## I79_004260 (Aldehyde dehydrogenase, mitochondrial) in Cricetulus griseus

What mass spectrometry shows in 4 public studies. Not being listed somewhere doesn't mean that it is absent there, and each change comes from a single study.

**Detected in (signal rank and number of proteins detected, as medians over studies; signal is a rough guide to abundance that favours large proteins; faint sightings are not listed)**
CHO-K1GS cells | #80 of 4700 (1 study)
CHO-K1 cells | #190 of 4400 (3 studies, 120 to 580)

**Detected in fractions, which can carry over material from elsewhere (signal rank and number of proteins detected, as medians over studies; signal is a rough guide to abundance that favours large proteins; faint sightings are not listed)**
CHO cells, subcellular fractions pooled | #190 of 4600 (1 study)